Transmembrane protein 106B (TMEM106B), Homo sapiens (entries 1 to 278 of 557)

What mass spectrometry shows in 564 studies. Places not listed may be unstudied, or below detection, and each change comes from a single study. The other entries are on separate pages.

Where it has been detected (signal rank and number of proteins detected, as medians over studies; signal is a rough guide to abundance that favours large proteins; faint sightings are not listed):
differentiated neurons: no. 440 of 3200 (1 study)
bronchoalveolar lavage fluid: no. 650 of 4600 (1 study)
hepatic stellate cells: no. 950 of 6400 (1 study)
OVSAHO cells: no. 880 of 5000 (1 study)
JHOC-5 cells: no. 1100 of 6900 (2 studies, 740 to 1400)
IGROV1 cells: no. 950 of 5200 (1 study)
CaOV3 cells: no. 970 of 5000 (1 study)
KURAMOCHI cells: no. 1000 of 5100 (1 study)
ES-2 cells: no. 1000 of 4800 (1 study)
sweat: no. 460 of 920 (2 studies, 440 to 480)
liver sinusoidal endothelial cells: no. 1400 of 6800 (1 study)
iPSC-derived astrocytes: no. 1400 of 6900 (3 studies, 1100 to 2300)
NIH:OVCAR-3 cells: no. 1200 of 4900 (1 study)
induced hepatocytes: no. 1300 of 5900 (1 study)
BE(2)-C cells: no. 1500 of 7400 (1 study)
melanoma cells: no. 1500 of 7400 (1 study)
PSN1 cells: no. 1700 of 8900 (1 study)
LGG275 astrocytoma cells: no. 1300 of 5300 (1 study)
Calu-3 cells: no. 1700 of 7400 (2 studies, 1600 to 1800)
limbal epithelial stem cells: no. 1300 of 4100 (1 study)
KM12C cells: no. 1700 of 6800 (1 study)
cardiac fibroblasts: no. 1300 of 3900 (1 study)
iPSC-derived dopaminergic neurons: no. 2000 of 8800 (1 study)
urine: no. 900 of 1700 (4 studies, 300 to 1100)
MFM223 and MDA-MB-231 cells: no. 1800 of 6900 (1 study)
OE33 cells: no. 1700 of 5500 (1 study)
iris: no. 1200 of 2800 (1 study)
iPSC-derived endothelial cells: no. 1900 of 6700 (1 study)
Merkel cell carcinoma xenograft tumor (Homo sapiens with Mus musculus): no. 2400 of 11000 (1 study)
Ewing sarcoma cells: no. 2000 of 7300 (1 study)
LS1034 cells: no. 2100 of 7900 (1 study)
LS174T cells: no. 1800 of 6000 (1 study)
H441 cells: no. 2100 of 7700 (2 studies, 1800 to 2400)
neuroepithelial stem cells: no. 1400 of 3200 (1 study)
iPSC-derived midbrain dopaminergic neurons: no. 2000 of 6800 (2 studies, 1400 to 2600)
skin fibroblasts: no. 1800 of 5700 (3 studies, 1200 to 4300)
NCI-H2030 cells: no. 1900 of 6200 (1 study)
Flp-In T-REx 293 cells: no. 2200 of 8300 (1 study)
LX-2 cells: no. 2200 of 7300 (2 studies, 1400 to 3000)
microglia: no. 2200 of 7200 (1 study)
SU.86.86 cells: no. 2300 of 7900 (1 study)
A549 cells (Homo sapiens with Severe acute respiratory syndrome coronavirus 2): no. 1900 of 5500 (2 studies, 1100 to 2700)
keratinocytes: no. 1600 of 4000 (3 studies, 1500 to 2200)
astrocytes (Homo sapiens with Human immunodeficiency virus 1 with Severe acute respiratory syndrome coronavirus 2): no. 1900 of 5600 (1 study)
proximal tubular epithelial cells: no. 2100 of 6400 (1 study)
KM12SM cells: no. 2100 of 6700 (1 study)
SNU-387 cells: no. 2100 of 6300 (2 studies, 1900 to 2200)
hepatocyte-like cells: no. 1500 of 3300 (1 study)
skin-derived mast cells: no. 1700 of 4100 (1 study)
gingival fibroblasts (Homo sapiens with Human alphaherpesvirus 1): no. 1900 of 5200 (1 study)
U251 cells: no. 2000 of 5700 (2 studies, 1800 to 2300)
hTERT RPE-1 cells: no. 2300 of 7100 (3 studies, 1800 to 4800)
CD8+ CAR-T cells: no. 2200 of 6400 (1 study)
adrenal gland: no. 2300 of 6900 (2 studies, 1300 to 3200)
retinal pigment epithelium: no. 2300 of 7100 (1 study)
kidney tubular epithelial cells: no. 2600 of 9200 (1 study)
3D bone model: no. 1600 of 3300 (1 study)
CD8+ T cell clones: no. 1500 of 2800 (1 study)
A549 cells (Homo sapiens with Influenza A virus): no. 2500 of 8600 (3 studies, 1600 to 4600)
valve interstitial cells: no. 2400 of 7600 (1 study)
Calu-3 cells (Homo sapiens with Severe acute respiratory syndrome coronavirus 2): no. 2400 of 7400 (3 studies, 1600 to 5100)
pancreatic cancer cells: no. 2200 of 6300 (3 studies, 1200 to 2400)
Huh7 cells (Homo sapiens with Severe acute respiratory syndrome coronavirus 2): no. 2500 of 7600 (1 study)
neural progenitor cells: no. 2400 of 7300 (3 studies, 1500 to 4600)
AsPC-1 cells: no. 2300 of 6700 (1 study)
astrocytes: no. 2000 of 4800 (2 studies)
glioblastoma primary cells: no. 1600 of 3200 (1 study)
foreskin fibroblasts: no. 2500 of 7200 (1 study)
IMR-90 cells: no. 2500 of 7500 (1 study)
mesenchymal stem cells: no. 1600 of 3000 (2 studies, 1400 to 1800)
neural stem cells: no. 2700 of 8400 (2 studies, 2200 to 3100)
coronary artery smooth muscle cells: no. 1700 of 3400 (1 study)
T cells: no. 2100 of 5100 (3 studies, 2000 to 2900)
SW480 and SW620 cells: no. 1800 of 3700 (1 study)
OV231 cells: no. 2500 of 7200 (1 study)
olfactory bulb: no. 1700 of 3300 (1 study)
COR-L24 cells: no. 2700 of 8500 (1 study)
astrocytes (Homo sapiens with Severe acute respiratory syndrome coronavirus 2): no. 2200 of 5600 (1 study)
H460 cells: no. 2400 of 6500 (1 study)
CuFi-5 cells: no. 1800 of 3700 (1 study)
granulosa cells: no. 2300 of 5700 (1 study)
A549-ACE2 cells (Homo sapiens with Severe acute respiratory syndrome-related coronavirus): no. 2300 of 5700 (1 study)
HCCLM3 cells: no. 2300 of 5800 (1 study)
iPSC-derived cardioids: no. 2100 of 4600 (1 study)
diffuse intrinsic pontine glioma cells: no. 2000 of 4100 (1 study)
WM239A cells: no. 2600 of 7200 (1 study)
H226 cells: no. 1800 of 3100 (1 study)
A2780 cells: no. 2500 of 6300 (2 studies, 1000 to 4000)
SK-MEL-28 cells: no. 2700 of 7000 (2 studies, 1800 to 3500)
Hep3B2.1-7 cells: no. 2600 of 6600 (1 study)
iPSC-derived neurons: no. 2800 of 7500 (4 studies, 1900 to 5100)
gastric cancer cell lines: no. 2800 of 7500 (1 study)
perirhinal cortex: no. 2300 of 4900 (1 study)
intestinal organoid monolayers (Homo sapiens with microbial community): no. 2600 of 6300 (1 study)
A549-ACE2 cells: no. 2500 of 6000 (2 studies, 2300 to 2700)
neurons: no. 2500 of 5800 (1 study)
cultured cancer cells: no. 3000 of 8300 (1 study)
cortical organoids: no. 2400 of 5400 (2 studies, 2100 to 2700)
iPSC-derived midbrain progenitor cells: no. 2700 of 6700 (1 study)
double-positive cells: no. 2500 of 5800 (1 study)
HMy2.C1R cells: no. 2900 of 7700 (1 study)
TT cells: no. 3000 of 8100 (1 study)
olfactory mucosa: no. 1900 of 3300 (1 study)
VCaP cells: no. 2600 of 6300 (2 studies)
osteoblasts: no. 2800 of 7100 (1 study)
iPSC-derived cortical neurons: no. 2500 of 5500 (2 studies, 2200 to 2700)
myocardium: no. 2600 of 6000 (1 study)
ReN-derived astrocytes: no. 1600 of 2300 (1 study)
iPSC-derived retinal pigment epithelium: no. 2900 of 7600 (1 study)
HFF-1 cells: no. 2800 of 7200 (2 studies, 2800 to 2900)
lung microvascular endothelial cells: no. 2300 of 4600 (1 study)
SK-MEL-2 cells: no. 2800 of 6600 (1 study)
CA1 region of hippocampus: no. 2500 of 5300 (1 study)
Capan-2 cells: no. 2400 of 4900 (1 study)
cerebral organoids: no. 2900 of 7200 (4 studies, 2700 to 4300)
midbrain organoids: no. 2700 of 6300 (1 study)
HGEK-16 gingival keratinocytes: no. 1900 of 3100 (1 study)
telencephalic organoids: no. 2600 of 5900 (1 study)
BT-474 cells: no. 3100 of 8000 (2 studies, 2200 to 3900)
CD4+ CAR-T cells: no. 2500 of 5100 (1 study)
dermal fibroblasts: no. 2600 of 5700 (8 studies, middle half 2200 to 3400)
U-87 MG cells: no. 3100 of 7900 (2 studies, 2900 to 3300)
hippocampus: no. 2600 of 5300 (1 study)
T-REx-293 cells: no. 3300 of 8900 (1 study)
liver endothelial cells: no. 3200 of 8400 (1 study)
iPSC-derived astrocytes (Homo sapiens with JC polyomavirus): no. 3100 of 7600 (1 study)
induced neurons: no. 2900 of 6900 (4 studies, 1600 to 4100)
A549-ACE2 cells (Homo sapiens with Severe acute respiratory syndrome coronavirus 2): no. 2700 of 6000 (2 studies, 2500 to 3000)
anterior lens capsule: no. 2600 of 5500 (1 study)
N/TERT-1 keratinocytes: no. 3000 of 6900 (1 study)
A-498 cells: no. 2600 of 5300 (2 studies, 1500 to 3700)
A549 cells: no. 2900 of 6500 (21 studies, middle half 2100 to 3300)
293T cells: no. 3100 of 7600 (1 study)
Hs 578T cells: no. 2700 of 5600 (2 studies, 2400 to 3000)
293T cells (Homo sapiens with Severe acute respiratory syndrome coronavirus 2): no. 3100 of 7600 (1 study)
MV4-11 cells: no. 3100 of 7400 (3 studies, 2500 to 5100)
HPAF-II cells: no. 2500 of 4900 (1 study)
HCT-15 cells: no. 2800 of 5900 (2 studies, 2600 to 2900)
HUVEC: no. 3300 of 8500 (3 studies, 2800 to 4500)
iPSC-derived macrophages: no. 3100 of 7200 (2 studies, 2900 to 3200)
SK-N-BE(2) cells: no. 3000 of 6800 (2 studies, 2400 to 3500)
PC-3 cells: no. 3100 of 7200 (6 studies, 2300 to 5100)
HT-1080 cells: no. 3300 of 8200 (3 studies, 2700 to 3400)
pericytes: no. 3000 of 6500 (1 study)
HFF-1 cells (Homo sapiens with Human betaherpesvirus 5): no. 2600 of 5100 (1 study)
K562 cells: no. 3100 of 7000 (13 studies, middle half 2700 to 3500)
monocyte-derived macrophages: no. 2800 of 5800 (5 studies, 1700 to 3500)
Huh7 cells: no. 3200 of 7400 (9 studies, middle half 1900 to 3500)
kidney endothelial cells: no. 3400 of 8500 (1 study)
aortic endothelial cells: no. 3500 of 8600 (1 study)
LPS141 cells: no. 3000 of 6600 (1 study)
lung endothelial cells: no. 3400 of 8500 (1 study)
bone marrow mesenchymal stromal cells: no. 2600 of 4800 (2 studies, 1600 to 3600)
liver: no. 2800 of 5600 (3 studies, 1800 to 3800)
patient-derived tumoroids: no. 3100 of 6600 (1 study)
hepatocyte spheroids: no. 2300 of 3700 (1 study)
BxPC-3 cells: no. 2200 of 3400 (2 studies)
ERα-CALUX cells: no. 2600 of 4700 (1 study)
A673 cells: no. 3000 of 6300 (1 study)
SW480 cells: no. 3200 of 6900 (5 studies, 1500 to 5600)
MOLM-13 cells: no. 3100 of 6600 (2 studies, 1800 to 4400)
brain endothelial cells: no. 3500 of 8500 (1 study)
A549-hACE2 cells (Homo sapiens with Severe acute respiratory syndrome coronavirus 2): no. 3100 of 6700 (1 study)
ABC-1 cells: no. 2200 of 3300 (1 study)
HGEK-16 gingival keratinocytes (Homo sapiens with Aggregatibacter aphrophilus): no. 2200 of 3300 (1 study)
urothelial tumoroids: no. 2400 of 3800 (1 study)
cardiac endothelial cells: no. 3500 of 8400 (1 study)
BJ-5ta cells: no. 3100 of 6400 (1 study)
HGEK-16 gingival keratinocytes (Homo sapiens with Aggregatibacter actinomycetemcomitans): no. 2200 of 3300 (1 study)
WaGa cells (Homo sapiens with Merkel cell polyomavirus): no. 2400 of 4000 (1 study)
SW620 cells: no. 3200 of 6800 (3 studies, 1700 to 4900)
pericytes (Homo sapiens with Human immunodeficiency virus 1 with Severe acute respiratory syndrome coronavirus 2): no. 3100 of 6500 (1 study)
pericytes (Homo sapiens with Severe acute respiratory syndrome coronavirus 2): no. 3100 of 6500 (1 study)
MD55A3 cells: no. 3400 of 7700 (1 study)
breast tumor: no. 2700 of 4600 (3 studies, 2300 to 4600)
MCF10A cells: no. 3300 of 7200 (5 studies, 2000 to 4400)
entorhinal cortex: no. 2700 of 4800 (1 study)
MDA-MB-231 cells: no. 2800 of 5100 (15 studies, middle half 2000 to 3400)
DLD-1 cells: no. 3700 of 8900 (3 studies, 3700 to 4100)
bile duct: no. 2700 of 4600 (1 study)
A549-hACE2 cells: no. 3200 of 6700 (1 study)
Huh7 cells (Homo sapiens with MERS coronavirus): no. 3300 of 6900 (1 study)
endothelial colony forming cells: no. 3600 of 8300 (1 study)
AC16 cells: no. 3200 of 6500 (2 studies, 3100 to 3300)
brainstem: no. 2500 of 4000 (1 study)
CD4+ T cells: no. 3500 of 7700 (2 studies, 3000 to 4100)
MIA PaCa-2 cells: no. 3200 of 6500 (6 studies, 1400 to 4200)
brain microvascular endothelial cells: no. 2900 of 5100 (4 studies, 1900 to 4400)
RD cells: no. 3500 of 7700 (2 studies, 3000 to 4100)
ARPE-19 cells: no. 3300 of 6600 (2 studies, 3200 to 3300)
bladder cancer cell lines: no. 2800 of 4900 (1 study)
pancreatic duct-like organoids: no. 2900 of 5200 (2 studies, 2200 to 3600)
brain organoids (Homo sapiens with Oropouche virus): no. 2900 of 5200 (1 study)
cancer cell lines: no. 3300 of 6600 (1 study)
intracellular in epithelial cells (Pseudomonas aeruginosa with Homo sapiens): no. 2600 of 4200 (1 study)
Panc-1 cells: no. 3300 of 6600 (5 studies, 1700 to 3300)
T24 cells: no. 3600 of 7700 (2 studies, 3200 to 3900)
MelJuSo cells: no. 3300 of 6700 (1 study)
NT2-D1 cells: no. 2800 of 4800 (1 study)
Tig120 fibroblasts: no. 2400 of 3500 (1 study)
A549 cells (Homo sapiens with Simian adenovirus Y25 with Severe acute respiratory syndrome coronavirus 2): no. 3300 of 6400 (1 study)
lung adenocarcinoma cells: no. 3500 of 7100 (2 studies, 3100 to 3800)
OVCAR-8 cells: no. 3200 of 6000 (1 study)
Caco-2 cells (Homo sapiens with Severe acute respiratory syndrome coronavirus 2): no. 3000 of 5200 (3 studies, 2500 to 3300)
NCI-H660 cells: no. 4000 of 9500 (1 study)
craniopharyngioma: no. 3000 of 5300 (1 study)
HPAC cells: no. 3300 of 6100 (1 study)
thoracic aorta: no. 3400 of 6800 (1 study)
temporal cortex: no. 2900 of 4800 (2 studies, 2400 to 3300)
cancer-associated fibroblasts: no. 3400 of 6700 (2 studies, 2800 to 4100)
blood outgrowth endothelial cells: no. 3800 of 8300 (1 study)
renal proximal tubular epithelial cells: no. 3300 of 6400 (1 study)
induced pluripotent stem cells: no. 3700 of 7800 (13 studies, middle half 3100 to 4100)
KYSE-270 cells: no. 3800 of 8300 (1 study)
prostate cancer cells: no. 3800 of 8400 (2 studies, 3300 to 4300)
tumor pericytes: no. 3100 of 5600 (1 study)
bone marrow plasma cells: no. 2600 of 3900 (1 study)
U2OS cells: no. 3300 of 6000 (8 studies, middle half 2600 to 4100)
glioma stem cells: no. 3900 of 8500 (2 studies, 3200 to 4600)
LS180 cells: no. 4400 of 11000 (1 study)
SW1463 cells: no. 3900 of 8600 (1 study)
HL-60 cells: no. 2900 of 4600 (2 studies, 2100 to 3600)
cultured adipocytes: no. 3300 of 6000 (1 study)
jejunal enterocytes: no. 3300 of 6200 (1 study)
SaOS-2 cells: no. 3600 of 7000 (1 study)
glioblastoma: no. 3900 of 8300 (2 studies, 3700 to 4100)
renal proximal tubular epithelial cells (Homo sapiens with BK polyomavirus): no. 3400 of 6400 (1 study)
NALM-6 cells: no. 3800 of 8100 (1 study)
skin tumor: no. 3400 of 6500 (1 study)
SNU-423 cells: no. 3500 of 6600 (1 study)
lung tumor: no. 3500 of 6800 (2 studies, 2200 to 4800)
hepatocytes: no. 3100 of 5100 (3 studies, 2600 to 3700)
patient-derived glioblastoma cells: no. 2700 of 4100 (1 study)
choroid plexus organoids: no. 3400 of 6300 (1 study)
Caco-2 cells: no. 3100 of 5200 (3 studies, 2200 to 3400)
22Rv1 cells: no. 3500 of 6700 (3 studies, 3100 to 4500)
soleus muscle: no. 3300 of 5800 (1 study)
jejunal enteroids: no. 3500 of 6700 (1 study)
pluripotent stem cells: no. 3300 of 5600 (1 study)
giant cell tumor of bone cells: no. 3600 of 7000 (1 study)
trophoblast stem cells: no. 3100 of 5200 (2 studies, 2600 to 3700)
BT-549 cells: no. 3100 of 5200 (2 studies, 1800 to 4400)
SNU-C5 cells (Homo sapiens with Escherichia coli): no. 4200 of 9100 (1 study)
frontal cortex: no. 3300 of 5500 (2 studies, 2800 to 3700)
MDA-MB-468 cells: no. 4600 of 11000 (1 study)
Jurkat cells: no. 3800 of 7500 (8 studies, middle half 3200 to 4800)
HPNE cells: no. 3100 of 4900 (1 study)
liver metastasis: no. 3700 of 7000 (1 study)
HEK293 cells: no. 3700 of 7200 (21 studies, middle half 2600 to 4300)
fibroblasts: no. 3000 of 4700 (3 studies, 1900 to 3100)
BT-20 cells: no. 4000 of 8100 (1 study)
bronchial epithelial cells (Homo sapiens with Severe acute respiratory syndrome-related coronavirus): no. 3300 of 5400 (1 study)
SNU-C5 cells: no. 4000 of 8000 (1 study)
placenta barrier model: no. 3700 of 7000 (1 study)
kidney: no. 3600 of 6400 (1 study)
synovial fibroblasts: no. 3500 of 6000 (1 study)
MRC-5 cells: no. 3500 of 5900 (1 study)
myotubes: no. 3100 of 4800 (1 study)
articular chondrocytes: no. 3800 of 7200 (1 study)
EBC-1 cells: no. 3800 of 7100 (1 study)
SUM159PT cells: no. 3500 of 6000 (4 studies, 2800 to 3700)
lentoid bodies: no. 4200 of 8700 (1 study)
HEK293T cells: no. 3900 of 7200 (13 studies, middle half 3200 to 4500)
THP-1 cells: no. 3600 of 6100 (5 studies, 1800 to 4200)
RPE1 cells: no. 3300 of 5100 (2 studies, 2700 to 3800)
trophectoderm-like cells: no. 4300 of 8600 (1 study)
cardiac organoids: no. 3700 of 6600 (1 study)
SH-SY5Y cells: no. 4100 of 8000 (10 studies, middle half 2800 to 5100)
HCT116 cells: no. 4000 of 7400 (11 studies, middle half 3300 to 5000)
mobilized peripheral blood CD34+ cells: no. 4200 of 8300 (1 study)
A375 cells: no. 3800 of 6800 (5 studies, 2700 to 5400)
dentate gyrus: no. 3300 of 4900 (1 study)
cervical squamous cell carcinoma cells: no. 3700 of 6300 (1 study)
cholangiocytes: no. 4100 of 7500 (1 study)
HFFF2 cells: no. 3900 of 6700 (1 study)
EGI-1 cells: no. 3600 of 5800 (1 study)
MRC-5 cells (Homo sapiens with Simian adenovirus Y25 with Severe acute respiratory syndrome coronavirus 2): no. 3600 of 5900 (1 study)
HepG2 cells: no. 4200 of 7700 (13 studies, middle half 2200 to 4400)